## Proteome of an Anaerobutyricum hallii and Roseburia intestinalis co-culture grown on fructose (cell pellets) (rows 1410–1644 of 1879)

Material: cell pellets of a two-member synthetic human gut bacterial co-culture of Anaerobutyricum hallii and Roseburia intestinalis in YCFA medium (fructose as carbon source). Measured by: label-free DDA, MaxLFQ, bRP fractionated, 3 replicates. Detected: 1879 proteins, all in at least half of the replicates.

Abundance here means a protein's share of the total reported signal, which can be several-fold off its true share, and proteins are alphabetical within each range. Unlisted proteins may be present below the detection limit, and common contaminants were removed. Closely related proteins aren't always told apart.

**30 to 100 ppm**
CS1D02G067100.1
CS1D02G114100.1
CS2A02G344600.1
CS3A02G107800.1
CS4A02G189200.1
CS4B02G328100.1.cds1
CS5D02G020900.1
CS5D02G239800.1
CS7D02G031700.1.cds1
WP_002593556.1 (helix-turn-helix transcriptional regulator)
WP_005929259.1 (heavy metal-binding domain-containing protein) from Faecalibacterium prausnitzii
WP_005931064.1 (phosphoglycerate kinase) from Faecalibacterium prausnitzii
WP_005931138.1 (type I glyceraldehyde-3-phosphate dehydrogenase) from Faecalibacterium prausnitzii
WP_005934907.1 (50S ribosomal protein L6) from Faecalibacterium prausnitzii
WP_006855133.1 (hypothetical protein) from Roseburia intestinalis
WP_006855295.1 (MarR family transcriptional regulator) from Roseburia intestinalis
WP_006855308.1 (molybdopterin-synthase adenylyltransferase MoeB)
WP_006855348.1 (NfeD family protein) from Roseburia intestinalis
WP_006855387.1 (hypothetical protein) from Roseburia intestinalis
WP_006855411.1 (VanW family protein) from Roseburia intestinalis
WP_006855460.1 (ABC-F family ATP-binding cassette domain-containing protein) from Roseburia intestinalis
WP_006855522.1 (biosynthetic-type acetolactate synthase large subunit) from Roseburia intestinalis
WP_006855566.1 (type III-A CRISPR-associated RAMP protein Csm3) from Roseburia intestinalis
WP_006855577.1 (DUF5110 domain-containing protein) from Roseburia intestinalis
WP_006855620.1 (alpha/beta hydrolase) from Roseburia intestinalis
WP_006855672.1 (hypothetical protein) from Roseburia intestinalis
WP_006855717.1 (class I SAM-dependent RNA methyltransferase) from Roseburia intestinalis
WP_006855754.1 (dihydropteroate synthase) from Roseburia intestinalis
WP_006855768.1 (glycoside hydrolase family 27 protein) from Roseburia intestinalis
WP_006855782.1 (LacI family transcriptional regulator) from Roseburia intestinalis
WP_006855797.1 (DUF4981 domain-containing protein) from Roseburia intestinalis
WP_006855803.1 (MBL fold metallo-hydrolase) from Roseburia intestinalis
WP_006855811.1 from Roseburia intestinalis
WP_006855856.1 (aminotransferase class I/II-fold pyridoxal phosphate-dependent enzyme) from Roseburia intestinalis
WP_006855868.1 (4-(cytidine 5'-diphospho)-2-C-methyl-D-erythritol kinase) from Roseburia intestinalis
WP_006855878.1 (undecaprenyl-phosphate glucose phosphotransferase) from Roseburia intestinalis
WP_006855883.1 (glycosyltransferase family 2 protein) from Roseburia intestinalis
WP_006855904.1 (hypothetical protein) from Roseburia intestinalis
WP_006855905.1 (hypothetical protein) from Roseburia intestinalis
WP_006855958.1 (glutamate 5-kinase) from Roseburia intestinalis
WP_006855965.1 (Holliday junction branch migration protein RuvA) from Roseburia intestinalis
WP_006856013.1 (altronate dehydratase) from Roseburia intestinalis
WP_006856057.1 (30S ribosomal protein S12 methylthiotransferase RimO) from Roseburia intestinalis
WP_006856061.1 (pantetheine-phosphate adenylyltransferase) from Roseburia intestinalis
WP_006856071.1 (ATP phosphoribosyltransferase regulatory subunit) from Roseburia intestinalis
WP_006856075.1 (bifunctional phosphoribosyl-AMP cyclohydrolase/phosphoribosyl-ATP diphosphatase HisIE) from Roseburia intestinalis
WP_006856092.1 (transcriptional repressor LexA) from Roseburia intestinalis
WP_006856169.1 (ABC transporter ATP-binding protein) from Roseburia intestinalis
WP_006856178.1 (hypothetical protein)
WP_006856228.1 (hypothetical protein) from Roseburia intestinalis
WP_006856270.1 (hypothetical protein) from Roseburia intestinalis
WP_006856277.1 (UDP-N-acetylmuramate--L-alanine ligase) from Roseburia intestinalis
WP_006856293.1 (HD-GYP domain-containing protein) from Roseburia intestinalis
WP_006856352.1 (VanW family protein) from Roseburia intestinalis
WP_006856533.1 (arabinosidase) from Roseburia intestinalis
WP_006856553.1 (hypothetical protein) from Roseburia intestinalis
WP_006856605.1 (16S rRNA (cytidine(1402)-2'-O)-methyltransferase) from Roseburia intestinalis
WP_006856612.1 (NAD-dependent protein deacylase) from Roseburia intestinalis
WP_006856621.1 (carbohydrate binding domain protein) from Roseburia intestinalis
WP_006856638.1 (glycosyltransferase) from Roseburia intestinalis
WP_006856640.1 (NAD-dependent epimerase/dehydratase family protein) from Roseburia intestinalis
WP_006856655.1 (polysaccharide biosynthesis protein) from Roseburia intestinalis
WP_006856677.1 (glycosyltransferase family 2 protein) from Roseburia intestinalis
WP_006856687.1 (ABC transporter ATP-binding protein) from Roseburia intestinalis
WP_006856719.1 (alpha/beta hydrolase) from Roseburia intestinalis
WP_006856725.1 (carbohydrate kinase family protein) from Roseburia intestinalis
WP_006856731.1 (methyl-accepting chemotaxis protein) from Roseburia intestinalis
WP_006856933.1 (DUF4364 family protein) from Roseburia intestinalis
WP_006856944.1 (DUF1311 domain-containing protein) from Roseburia intestinalis
WP_006856953.1 (ABC-F family ATP-binding cassette domain-containing protein) from Roseburia intestinalis
WP_006856983.1 (tRNA guanosine(34) transglycosylase Tgt) from Roseburia intestinalis
WP_006857017.1 (polyamine aminopropyltransferase) from Roseburia intestinalis
WP_006857020.1 (agmatine deiminase) from Roseburia intestinalis
WP_006857088.1 (fibronectin type III domain-containing protein) from Roseburia intestinalis
WP_006857089.1 (DUF1667 domain-containing protein)
WP_006857225.1 (ABC transporter ATP-binding protein) from Roseburia intestinalis
WP_006857315.1 (molybdate ABC transporter substrate-binding protein) from Roseburia intestinalis
WP_006857405.1 (peptide ABC transporter substrate-binding protein) from Roseburia intestinalis
WP_006857407.1 (tRNA threonylcarbamoyladenosine dehydratase) from Roseburia intestinalis
WP_006857493.1 (hypothetical protein) from Roseburia intestinalis
WP_006857511.1 (methyl-accepting chemotaxis protein) from Roseburia intestinalis
WP_006857531.1 (hypothetical protein) from Roseburia intestinalis
WP_006857589.1 (flagellar M-ring protein FliF) from Roseburia intestinalis
WP_006857628.1 (thioredoxin) from Roseburia intestinalis
WP_006857712.1 (uridine kinase) from Roseburia intestinalis
WP_006857733.1 (ABC transporter ATP-binding protein) from Roseburia intestinalis
WP_006857734.1 (hypothetical protein) from Roseburia intestinalis
WP_006857744.1 (16S rRNA (guanine(527)-N(7))-methyltransferase RsmG) from Roseburia intestinalis
WP_006857764.1 (amino acid ABC transporter permease) from Roseburia intestinalis
WP_006857770.1 (ATP synthase F1 subunit epsilon) from Roseburia intestinalis
WP_006857822.1 (DUF2974 domain-containing protein) from Roseburia intestinalis
WP_006857838.1 (ATP-binding cassette domain-containing protein) from Roseburia intestinalis
WP_006857875.1 (thiamine phosphate synthase) from Roseburia intestinalis
WP_006857876.1 (hydroxyethylthiazole kinase) from Roseburia intestinalis
WP_006857924.1 (tRNA 4-thiouridine(8) synthase ThiI) from Roseburia intestinalis
WP_006857933.1 (5'-methylthioadenosine/S-adenosylhomocysteine nucleosidase) from Roseburia intestinalis
WP_006858032.1 (4Fe-4S binding protein) from Roseburia intestinalis
WP_006858089.1 (bifunctional oligoribonuclease/PAP phosphatase NrnA) from Roseburia intestinalis
WP_006858191.1 (glycosyl hydrolase 43 family protein)
WP_006858210.1 (LacI family transcriptional regulator) from Roseburia intestinalis
WP_006858277.1 (reducing end xylose-releasing exo-oligoxylanase) from Roseburia intestinalis
WP_006858313.1 (PhoH family protein) from Roseburia intestinalis
WP_006858350.1 (rRNA maturation RNase YbeY) from Roseburia intestinalis
WP_006858383.1 (hypothetical protein)
WP_006858484.1 (glycoside hydrolase family 31 protein) from Roseburia intestinalis
WP_006858545.1 (DUF624 domain-containing protein) from Roseburia intestinalis
WP_006858558.1 (LTA synthase family protein) from Roseburia intestinalis
WP_006858577.1 (DNA polymerase I) from Roseburia intestinalis
WP_006858583.1 (serine O-acetyltransferase) from Roseburia intestinalis
WP_006858599.1 (hypothetical protein) from Roseburia intestinalis
WP_006858620.1 (magnesium transporter) from Roseburia intestinalis
WP_006858624.1 (hypothetical protein) from Roseburia intestinalis
WP_006858715.1 (hypothetical protein) from Roseburia intestinalis
WP_006858832.1 (Asp-tRNA(Asn)/Glu-tRNA(Gln) amidotransferase subunit GatB) from Roseburia intestinalis
WP_006858894.1 (hypothetical protein) from Roseburia intestinalis
WP_006858911.1 (RIP metalloprotease RseP) from Roseburia intestinalis
WP_006858918.1 (hypothetical protein) from Roseburia intestinalis
WP_006858945.1 (isoprenyl transferase) from Roseburia intestinalis
WP_006859159.1 (aspartate carbamoyltransferase regulatory subunit) from Roseburia intestinalis
WP_006859670.1 (hypothetical protein) from Roseburia intestinalis
WP_006859685.1 (erythromycin esterase family protein) from Roseburia intestinalis
WP_006859692.1 (SMI1/KNR4 family protein) from Roseburia intestinalis
WP_015520466.1 (Cof-type HAD-IIB family hydrolase) from Roseburia intestinalis
WP_015521471.1 (ATP-binding protein) from Roseburia intestinalis
WP_015522285.1 (DNA primase) from Roseburia intestinalis
WP_015529876.1 (hypothetical protein)
WP_015560075.1 (aminotransferase class I/II-fold pyridoxal phosphate-dependent enzyme) from Roseburia intestinalis
WP_015560648.1 (homoserine O-succinyltransferase) from Roseburia intestinalis
WP_015560827.1 (J domain-containing protein) from Roseburia intestinalis
WP_015561231.1 (NAD(+) synthase) from Roseburia intestinalis
WP_015561327.1 (sugar ABC transporter permease) from Roseburia intestinalis
WP_021906354.1 (glutamate synthase large subunit)
WP_021906420.1 (response regulator transcription factor)
WP_021906674.1 (3-isopropylmalate dehydratase small subunit 2) from Anaerobutyricum hallii
WP_021906775.1 (citrate/2-methylcitrate synthase) from Anaerobutyricum hallii
WP_021906994.1 (XTP/dITP diphosphatase) from Anaerobutyricum hallii
WP_021907127.1 (methylglyoxal synthase)
WP_021907211.1 (dihydrofolate reductase)
WP_021907393.1 (UDP-N-acetylglucosamine 1-carboxyvinyltransferase) from Anaerobutyricum hallii
WP_021907634.1 (DUF896 domain-containing protein)
WP_021907853.1 (YihA family ribosome biogenesis GTP-binding protein) from Anaerobutyricum hallii
WP_021907898.1 (acetolactate synthase small subunit)
WP_021907930.1 (type I DNA topoisomerase)
WP_021908021.1 (YicC family protein) from Anaerobutyricum hallii
WP_021908250.1 (transporter substrate-binding domain-containing protein)
WP_022112191.1 (response regulator transcription factor) from Roseburia intestinalis
WP_022112671.1 (TIGR00159 family protein) from Roseburia intestinalis
WP_022112841.1 (TlyA family RNA methyltransferase) from Roseburia intestinalis
WP_022112982.1 (penicillin-binding protein) from Roseburia intestinalis
WP_022113005.1 (redox-sensing transcriptional repressor Rex) from Roseburia intestinalis
WP_044998453.1 (substrate-binding domain-containing protein) from Roseburia intestinalis
WP_044998494.1 (type II CRISPR RNA-guided endonuclease Cas9) from Roseburia intestinalis
WP_044998503.1 (aminopeptidase) from Roseburia intestinalis
WP_044998615.1 (GNAT family N-acetyltransferase) from Roseburia intestinalis
WP_044998618.1 (GGDEF and EAL domain-containing protein) from Roseburia intestinalis
WP_044998681.1 (ABC transporter substrate-binding protein) from Roseburia intestinalis
WP_044999027.1 (glycosyltransferase family 2 protein) from Roseburia intestinalis
WP_044999101.1 (FlgN protein) from Roseburia intestinalis
WP_044999396.1 (endopeptidase La) from Roseburia intestinalis
WP_044999402.1 (glycosyl hydrolase) from Roseburia intestinalis
WP_044999409.1 (3-dehydroquinate synthase) from Roseburia intestinalis
WP_044999445.1 (chromosome segregation protein SMC) from Roseburia intestinalis
WP_044999473.1 (hypothetical protein) from Roseburia intestinalis
WP_044999495.1 (Asp-tRNA(Asn)/Glu-tRNA(Gln) amidotransferase subunit GatC) from Roseburia intestinalis
WP_044999528.1 (hypothetical protein) from Roseburia intestinalis
WP_044999545.1 (peptidase M64) from Roseburia intestinalis
WP_044999612.1 (RNA methyltransferase) from Roseburia intestinalis
WP_055194360.1 (ribonuclease R) from Roseburia intestinalis
WP_055297959.1 (PH domain-containing protein) from Anaerobutyricum hallii
WP_055299508.1 (CdaR family transcriptional regulator) from Anaerobutyricum hallii
WP_082241359.1 (nitroreductase)
WP_082241371.1 from Roseburia intestinalis
WP_096238845.1 (fumarate hydratase) from Anaerobutyricum hallii
WP_096238936.1 (adenylyl-sulfate kinase) from Anaerobutyricum hallii
WP_096239049.1 (diaminopimelate decarboxylase)
WP_096239058.1 (ATP-dependent zinc metalloprotease FtsH) from Anaerobutyricum hallii
WP_096239074.1 (methionine adenosyltransferase) from Anaerobutyricum hallii
WP_096239105.1 (hypothetical protein) from Anaerobutyricum hallii
WP_096239106.1 (TPM domain-containing protein) from Anaerobutyricum hallii
WP_096239110.1 (DegV family protein) from Anaerobutyricum hallii
WP_096239114.1 (glycosyltransferase)
WP_096239204.1 (4Fe-4S dicluster domain-containing protein)
WP_096239296.1 (UDP-N-acetylmuramoyl-L-alanine--D-glutamate ligase)
WP_096239303.1 (transcription elongation factor GreA) from Anaerobutyricum hallii
WP_096239308.1 (ribulokinase)
WP_096239339.1 (UDP-N-acetylmuramoyl-tripeptide--D-alanyl-D-alanine ligase)
WP_096239352.1 (bifunctional adenosylcobinamide kinase/adenosylcobinamide-phosphate guanylyltransferase)
WP_096239356.1 (NAD(P)/FAD-dependent oxidoreductase) from Anaerobutyricum hallii
WP_096239357.1 (NUDIX hydrolase) from Anaerobutyricum hallii
WP_096239365.1 (endopeptidase La) from Anaerobutyricum hallii
WP_096239409.1 (radical SAM protein)
WP_096239416.1 (ribonuclease)
WP_096239423.1 (signal recognition particle protein) from Anaerobutyricum hallii
WP_096239449.1 (acetyl-CoA carboxylase carboxyltransferase subunit beta)
WP_096239458.1 (pyridoxal phosphate-dependent aminotransferase)
WP_096239480.1 (methionyl aminopeptidase)
WP_096239538.1 (Cys-tRNA(Pro) deacylase) from Anaerobutyricum hallii
WP_096239544.1 (trigger factor) from Anaerobutyricum hallii
WP_096239566.1 (homoserine dehydrogenase) from Anaerobutyricum hallii
WP_096239591.1 (fibronectin/fibrinogen-binding protein) from Anaerobutyricum hallii
WP_096239869.1 (LCP family protein) from Anaerobutyricum hallii
WP_096239871.1 from Anaerobutyricum hallii
WP_096239979.1 (hypothetical protein)
WP_096240239.1 (30S ribosomal protein S12 methylthiotransferase RimO) from Anaerobutyricum hallii
WP_096240330.1 (2-isopropylmalate synthase) from Anaerobutyricum hallii
WP_096240357.1 (flavodoxin family protein)
WP_096240497.1 (PTS glucitol/sorbitol transporter subunit IIC) from Anaerobutyricum hallii
WP_096240820.1 (hypothetical protein)
WP_096240841.1 (NADP-dependent isocitrate dehydrogenase) from Anaerobutyricum hallii
WP_096240863.1 (biosynthetic-type acetolactate synthase large subunit) from Anaerobutyricum hallii
WP_096241018.1 (molecular chaperone HtpG) from Anaerobutyricum hallii
WP_096241102.1 (FAD-dependent oxidoreductase) from Anaerobutyricum hallii
WP_096241145.1 (SAM-dependent methyltransferase) from Anaerobutyricum hallii
WP_096241260.1 (HD domain-containing protein)
WP_096241271.1 (serine acetyltransferase) from Anaerobutyricum hallii
WP_096241277.1 (asparagine--tRNA ligase) from Anaerobutyricum hallii
WP_096241324.1 (ABC transporter substrate-binding protein)
WP_096241378.1 (UDP-N-acetylmuramate--L-alanine ligase) from Anaerobutyricum hallii
WP_096241392.1 (ATP synthase F1 subunit gamma) from Anaerobutyricum hallii
WP_096241449.1 (ATP-binding protein)
WP_096241502.1 (ParB/RepB/Spo0J family partition protein)
WP_096241510.1 (3-deoxy-7-phosphoheptulonate synthase)
WP_096241517.1 (tRNA preQ1(34) S-adenosylmethionine ribosyltransferase-isomerase QueA) from Anaerobutyricum hallii
WP_096241545.1 (S1 RNA-binding domain-containing protein) from Anaerobutyricum hallii
WP_096241661.1 (NAD-dependent DNA ligase LigA) from Anaerobutyricum hallii
WP_118413036.1 (excinuclease ABC subunit UvrB) from Roseburia intestinalis
WP_118589920.1 (fibronectin type III domain-containing protein) from Roseburia intestinalis
WP_123864884.1 (ATP-dependent zinc metalloprotease FtsH) from Anaerobutyricum hallii
WP_134523241.1 (ABC transporter ATP-binding protein) from Roseburia intestinalis
WP_134523298.1 (sodium ion-translocating decarboxylase subunit beta) from Roseburia intestinalis
WP_134523305.1 (PHP domain-containing protein) from Roseburia intestinalis
WP_134523323.1 (cadmium-translocating P-type ATPase) from Roseburia intestinalis
WP_134523414.1 (Nodulation protein Z (NodZ)) from Roseburia intestinalis
WP_134523417.1 (glycoside hydrolase family 127 protein) from Roseburia intestinalis
WP_134523462.1 (hypothetical protein) from Roseburia intestinalis